C8A – Complement component C8 alpha chain, Homo sapiens [P07357]

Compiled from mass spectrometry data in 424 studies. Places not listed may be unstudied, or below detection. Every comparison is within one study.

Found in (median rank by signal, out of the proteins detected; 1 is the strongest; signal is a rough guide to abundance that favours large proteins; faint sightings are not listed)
- aortic valve [no. 120 of 3800 (1 study)]
- mural thrombus [no. 130 of 1700 (1 study)]
- drain fluid [no. 120 of 1500 (1 study)]
- surgical drain fluid [no. 140 of 1700 (1 study)]
- follicular fluid [no. 110 of 590 (2 studies, 89 to 140)]
- articular cartilage [no. 320 of 3800 (2 studies, 200 to 440)]
- exhaled breath condensate [no. 86 of 270 (1 study)]
- synovial fluid [no. 100 of 310 (3 studies, 79 to 100)]
- femoral artery [no. 360 of 3600 (1 study)]
- sonicate fluid [no. 260 of 1900 (2 studies, 150 to 370)]
- exhaled breath condensate (Homo sapiens with Mycobacterium tuberculosis) [no. 96 of 240 (1 study)]
- aqueous humor [no. 170 of 740 (6 studies, 150 to 360)]
- blood serum [no. 110 of 320 (34 studies, middle half 93 to 130)]
- wound fluid [no. 170 of 750 (1 study)]
- kidney perfusate [no. 120 of 310 (1 study)]
- cord blood plasma [no. 80 of 150 (1 study)]
- blood plasma (Homo sapiens with Severe acute respiratory syndrome coronavirus 2) [no. 110 of 290 (1 study)]
- blood plasma [no. 120 of 320 (73 studies, middle half 99 to 140)]
- vitreous humor [no. 160 of 600 (4 studies, 120 to 220)]
- seroma fluid [no. 96 of 210 (1 study)]
- bronchoalveolar lavage fluid [no. 290 of 1900 (4 studies, 190 to 1700)]
- amniotic fluid [no. 300 of 1700 (2 studies, 250 to 350)]
- carotid atherosclerotic plaque [no. 400 of 3000 (2 studies, 300 to 490)]
- infrarenal aorta [no. 350 of 2300 (1 study)]
- mitral valve [no. 320 of 1900 (2 studies, 290 to 350)]
- thoracic aorta [no. 610 of 6800 (1 study)]
- pleura [no. 550 of 5500 (1 study)]
- platelet-rich fibrin [no. 100 of 180 (1 study)]
- cerebrospinal fluid [no. 210 of 720 (30 studies, middle half 190 to 250)]
- blood [no. 240 of 950 (1 study)]
- bile [no. 380 of 2000 (2 studies, 350 to 400)]
- metastatic pancreatic ductal adenocarcinoma tumor [no. 700 of 7000 (1 study)]
- synovial membrane [no. 710 of 7000 (1 study)]
- uterine fluid [no. 430 of 2400 (1 study)]
- intervertebral disc [no. 340 of 1400 (1 study)]
- meninges [no. 500 of 3100 (1 study)]
- dermis [no. 460 of 1800 (2 studies, 440 to 490)]
- gingival crevicular fluid [no. 330 of 880 (1 study)]
- bronchoalveolar lavage fluid (Homo sapiens with Severe acute respiratory syndrome coronavirus 2) [no. 310 of 720 (1 study)]
- intervertebral disc (Homo sapiens with Mycobacterium tuberculosis) [no. 430 of 1400 (1 study)]
- abdominal aorta [no. 290 of 600 (1 study)]
- right atrium [no. 900 of 5200 (2 studies, 720 to 1100)]
- glomerulus [no. 540 of 1800 (5 studies, 400 to 1200)]
- lymph node perfusate [no. 500 of 1500 (1 study)]
- gingival crevicular fluid (Homo sapiens with microbial community) [no. 650 of 2500 (1 study)]
- nasal mucosa [no. 840 of 4000 (1 study)]
- carotid artery [no. 480 of 1200 (2 studies, 150 to 810)]
- liver metastasis [no. 1200 of 7000 (1 study)]
- nasal secretions [no. 510 of 1400 (1 study)]
- breast [no. 960 of 4200 (4 studies, 650 to 1400)]
- ovary [no. 720 of 2300 (1 study)]
- left atrium [no. 1100 of 5300 (1 study)]
- tear fluid [no. 840 of 3000 (3 studies, 770 to 1000)]
- ovarian carcinoma [no. 1000 of 4400 (1 study)]
- skin [no. 910 of 3400 (9 studies, middle half 830 to 1100)]
- urinary bladder [no. 1100 of 4600 (1 study)]
- thrombus [no. 780 of 2300 (1 study)]
- thyroid gland [no. 1000 of 4100 (2 studies, 500 to 1600)]
- coronary artery [no. 500 of 880 (1 study)]
- fibroblastic foci [no. 940 of 2700 (1 study)]
- colon submucosa/wall [no. 990 of 3000 (1 study)]
- olfactory mucosa [no. 1000 of 3300 (1 study)]
- dermal interstitial fluid [no. 560 of 900 (1 study)]
- glomeruli [no. 1200 of 3800 (2 studies, 140 to 2200)]
- pancreatic tumor [no. 1400 of 5100 (4 studies, 840 to 1600)]
- kidney tubulointerstitium [no. 1600 of 6800 (1 study)]
- pancreatic tumor stroma [no. 840 of 1900 (1 study)]
- pancreatic neuroendocrine neoplasm [no. 1600 of 7000 (1 study)]
- thyroid [no. 890 of 1900 (1 study)]
- skull [no. 1300 of 4200 (2 studies, 750 to 1900)]
- tear fluid and conjunctival cells [no. 680 of 1100 (1 study)]
- lung tumor [no. 1600 of 5700 (4 studies, 1100 to 2300)]
- liver spheroids [no. 1600 of 5900 (1 study)]
- lymph node [no. 940 of 2000 (1 study)]
- lung [no. 1200 of 3400 (7 studies, 760 to 1400)]
- visceral adipose tissue [no. 950 of 2000 (2 studies, 780 to 1100)]
- pancreatic stroma [no. 980 of 2000 (1 study)]
- seminal vesicle [no. 940 of 1800 (1 study)]
- left atrial appendage [no. 1000 of 2200 (1 study)]
- skull bone marrow [no. 1500 of 4300 (1 study)]
- muscle-tendon tissue [no. 1200 of 3000 (1 study)]
- paraganglioma [no. 1300 of 3500 (1 study)]
- right atrial appendage [no. 1400 of 3900 (1 study)]
- ovarian tumor [no. 2000 of 7300 (3 studies, 1500 to 2800)]
- prostate [no. 1200 of 2500 (1 study)]
- skeletal muscle [no. 1300 of 3300 (2 studies, 750 to 1900)]
- subcutaneous adipose tissue [no. 1500 of 3900 (3 studies, 1000 to 2200)]
- kidney [no. 1300 of 3200 (7 studies, 360 to 2700)]
- bile duct [no. 1600 of 4600 (1 study)]
- decidua [no. 1100 of 1900 (1 study)]
- feces (microbial community with Homo sapiens) [no. 990 of 1600 (1 study)]
- left ventricle myocardium [no. 1300 of 2700 (2 studies, 1000 to 1600)]
- oral squamous cell carcinoma [no. 1800 of 4600 (1 study)]
- tumor [no. 2100 of 6200 (1 study)]
- colon [no. 1800 of 4400 (6 studies, 620 to 2900)]
- craniopharyngioma [no. 1700 of 3600 (1 study)]
- melanoma tumor [no. 1500 of 2700 (1 study)]
- liver [no. 1900 of 4800 (17 studies, middle half 1600 to 2200)]
- urine [no. 1400 of 2200 (3 studies, 1200 to 1500)]
- kidney cortex [no. 2000 of 4600 (2 studies, 1500 to 2400)]
- melanoma [no. 2300 of 6100 (2 studies, 2100 to 2400)]
- breast tumor [no. 1600 of 2900 (5 studies, 770 to 3500)]
- adrenal gland [no. 2400 of 6300 (3 studies, 2000 to 2800)]
- left ventricle [no. 2100 of 5000 (5 studies, 1700 to 3100)]
- head and neck squamous cell carcinoma tumor [no. 2900 of 9200 (1 study)]
- soleus muscle [no. 2300 of 5800 (1 study)]
- exocrine pancreas parenchyma [no. 2500 of 5900 (1 study)]
- heart left ventricle [no. 2400 of 5500 (3 studies, 2100 to 3100)]
- right ventricle myocardium [no. 1700 of 2600 (1 study)]
- colon mucosa [no. 2000 of 3700 (4 studies, 1900 to 2300)]
- tumor interstitial fluid [no. 1600 of 2200 (1 study)]
- hepatocyte spheroids [no. 2000 of 3700 (1 study)]
- hepatocytes [no. 2200 of 4500 (5 studies, 1400 to 2900)]
- tonsil [no. 2400 of 5000 (1 study)]
- pelvis [no. 2500 of 5400 (1 study)]
- dental plaque (microbial community with Homo sapiens) [no. 1700 of 2500 (1 study)]
- anus [no. 1700 of 2600 (1 study)]
- primary hepatocytes [no. 2500 of 5400 (2 studies, 2000 to 3000)]
- naive T cells [no. 2600 of 5400 (1 study)]
- myocardium [no. 1900 of 2800 (1 study)]
- heart [no. 2300 of 4200 (3 studies, 290 to 2400)]
- pelvis bone marrow [no. 2600 of 5500 (1 study)]
- esophagus [no. 2700 of 5800 (3 studies, 2300 to 3100)]
- interventricular septum [no. 2700 of 5400 (1 study)]
- occipital artery [no. 2400 of 4200 (1 study)]
- vertebra bone marrow [no. 2700 of 5400 (1 study)]
- anterior lens capsule [no. 2700 of 5500 (1 study)]
- vertebra [no. 2900 of 5700 (1 study)]
- temporal artery [no. 2500 of 4200 (1 study)]
- colorectal tumor [no. 2800 of 5100 (4 studies, 1900 to 4000)]
- glioblastoma [no. 2700 of 4300 (2 studies, 1500 to 3900)]
- CD4+CCR6+ T cells [no. 3300 of 5000 (1 study)]
- medulloblastoma [no. 4200 of 7700 (2 studies, 3800 to 4600)]
- Burkitt lymphoma tumor [no. 3400 of 4900 (1 study)]
- jejunal mucosa [no. 3900 of 6400 (1 study)]
- medulloblastoma tumor [no. 4700 of 8300 (1 study)]
- brain [no. 4200 of 6300 (1 study)]
- peripheral blood mononuclear cells [no. 4400 of 6600 (1 study)]

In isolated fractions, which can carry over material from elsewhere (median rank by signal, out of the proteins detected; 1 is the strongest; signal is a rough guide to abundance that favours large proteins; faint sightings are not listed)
- blood serum, pH 11 aqueous phase fraction [no. 29 of 180 (1 study)]
- blood serum, pH 11 detergent phase fraction [no. 30 of 160 (1 study)]
- blood, depleted of abundant proteins [no. 68 of 710 (1 study)]
- synovial fluid, depleted of abundant proteins [no. 51 of 350 (1 study)]
- blood plasma, bead-enriched proteins [no. 43 of 240 (1 study)]
- blood plasma, depleted of abundant proteins (Homo sapiens with Salmonella enterica) [no. 52 of 350 (1 study)]
- pericardial fluid, depleted of abundant proteins [no. 55 of 380 (1 study)]
- blood plasma, depleted of abundant proteins [no. 68 of 540 (32 studies, middle half 58 to 75)]
- blood serum, depleted of abundant proteins [no. 61 of 440 (15 studies, middle half 57 to 72)]
- ascites, depleted of abundant proteins [no. 60 of 420 (1 study)]
- cerebrospinal fluid, depleted of abundant proteins [no. 130 of 1500 (2 studies, 89 to 170)]
- cerebrospinal fluid, bead-enriched fraction [no. 130 of 880 (1 study)]
- amniotic fluid, depleted of abundant proteins (Homo sapiens with Human cytomegalovirus) [no. 140 of 960 (1 study)]
- aorta, heparin cation exchange peak [no. 200 of 1900 (1 study)]
- cerebrospinal fluid, extracellular vesicles [no. 170 of 1300 (1 study)]
- blood serum, extracellular vesicles (Homo sapiens with Mycobacterium tuberculosis) [no. 99 of 390 (1 study)]
- amniotic fluid, extracellular vesicles [no. 310 of 3400 (2 studies, 230 to 390)]
- blood plasma, extracellular vesicles [no. 170 of 940 (6 studies, 100 to 810)]
- blood serum, extracellular vesicles [no. 150 of 580 (2 studies, 95 to 200)]
- aortic valve, core matrisome extract [no. 180 of 740 (1 study)]
- ascites, extracellular vesicles [no. 260 of 1500 (1 study)]
- bronchoalveolar lavage fluid, depleted of abundant proteins [no. 270 of 1700 (1 study)]
- leukocyte- and platelet-rich fibrin, culture medium [no. 210 of 900 (1 study)]
- carotid atherosclerotic plaque, extracellular vesicles [no. 230 of 1100 (1 study)]
- hemodialysis filter membrane eluate, eluate [no. 260 of 1000 (1 study)]
- skin, cellular extract [no. 360 of 1500 (1 study)]
- skin, amyloid fibril extract [no. 410 of 1900 (1 study)]
- platelets, secretome [no. 450 of 1900 (1 study)]
- aorta, whole extract [no. 460 of 2000 (1 study)]
- breast adipose tissue, extracellular vesicles [no. 670 of 2300 (1 study)]

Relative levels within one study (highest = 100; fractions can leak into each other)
- fractions of blood plasma: depleted of abundant proteins 100, whole 42, extracellular vesicles 39
- fractions of aorta: heparin cation exchange peak 100, anion exchange late peak 14, whole extract 14

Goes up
- subarachnoid hemorrhage vs control, in cerebrospinal fluid from human patients: 2.4x (n=4)
- colorectal cancer vs adenoma, in colorectal carcinoma tissue vs colorectal adenoma tissue: 2.7x (n=30)
- normal human serum vs heat-inactivated human serum, in purified Chlamydia trachomatis L2 elementary bodies after incubation with human serum: quantified only in normal serum (n=3)
- ATTR amyloidosis vs AL amyloidosis, in formalin-fixed paraffin-embedded endomyocardial biopsies from human heart: 1.9x (n=28)
- non-peripartum cardiomyopathy vs healthy donors, in left ventricular myocardium of adult women: 1.8x (n=4)
- pancreatic ductal adenocarcinoma vs normal, in formalin-fixed paraffin-embedded pancreas tissue from people: quantified only in ductal adenocarcinoma (n=9)
- CKD stage 3 vs healthy controls, in urine of adult people: 7.7x (n=6)
- CKD stage 5 vs healthy controls, in urine of adult people: 69x (n=6)
- CKD stage 5 vs CKD stage 1, in urine of adult people: 14x (n=9)
- recipients 4 weeks after transplantation vs donors before transplantation, in urine of people in living kidney transplantation: 5.5x (n=23)
- reconditioning with whole blood vs decellularized, in tissue-engineered human veins: 3.6x (n=15)
- proliferative diabetic retinopathy vs idiopathic epiretinal membrane, in vitreous humor of patients undergoing vitrectomy, depleted of abundant proteins: 1.8x (n=4)
- proliferative diabetic retinopathy vs age-related macular degeneration, in vitreous humor of patients undergoing vitrectomy, depleted of abundant proteins: 1.7x (n=3)

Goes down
- adrenocortical tumour vs normal adrenal tissue, in adrenal gland tissue from children: 2.8x (n=32)
- triple-negative breast tumor vs matched adjacent non-tumor tissue, in surgically resected breast tissue from patients with triple-negative breast cancer: 2.3x (n=9)
- complicated lesion vs atheromatous plaque, in human carotid artery tissue: quantified only in Atheroma (n=5)
- hepatocellular carcinoma tumor vs adjacent non-tumor tissue, in liver tissue from patients with hepatocellular carcinoma: 1.8x (n=124)
- alcohol-related cirrhosis vs healthy liver, in RIPA-soluble protein fraction of human liver tissue: 1.6x (n=11)
- lung adenocarcinoma vs matched adjacent normal lung, in surgically resected lung tissue from lung adenocarcinoma patients: 5.4x (n=22)
- psoriatic lesional skin vs healthy skin, in skin biopsies of human volunteers and psoriasis patients: 1.7x (n=5)
- abrocitinib 4 weeks vs before treatment, lesional skin, in skin tape strips from adults with moderate-to-severe atopic dermatitis, abrocitinib arm: 2.3x (n=11)

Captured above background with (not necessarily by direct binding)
- streptolysin O pull-down vs GFP pull-down, in pooled human plasma affinity-enriched on Strep-Tactin resin with a tagged bait: 240x (n=3, technical repeats)
- streptolysin O pull-down vs C5a peptidase pull-down, in pooled human plasma affinity-enriched on Strep-Tactin resin with a tagged bait: 42x (n=3, technical repeats)
- streptolysin O pull-down vs GFP alone, undiluted plasma, in Strep-Tactin pull-downs from pooled human blood plasma: 22x (n=3, technical repeats)
- streptolysin O pull-down vs GFP alone, plasma diluted to 50%, in Strep-Tactin pull-downs from pooled human blood plasma: 8.6x (n=3, technical repeats)

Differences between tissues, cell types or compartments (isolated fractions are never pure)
- heparin cation exchange peak vs protein extract, in guanidine-HCl extracts of thoracic aortic aneurysm tissue from patients: 5.6x higher (n=4)
- EV-rich SEC fraction vs bulk protein SEC fraction, in Homo sapiens ascites: 3.1x lower (n=12)
- hepatic stellate cells vs hepatocytes, in Homo sapiens: quantified only in Hepatocytes (n=3)
- liver sinusoidal endothelial cells vs hepatocytes, in Homo sapiens: quantified only in Hepatocytes (n=3)
- stroma vs tumor epithelium, in Homo sapiens: 7.6x higher (n=15)
- skull vs vertebra, in Homo sapiens: 1.7x higher (n=15)
- subacromial bursa vs supraspinatus tendon, in Homo sapiens: 3.4x lower (n=7)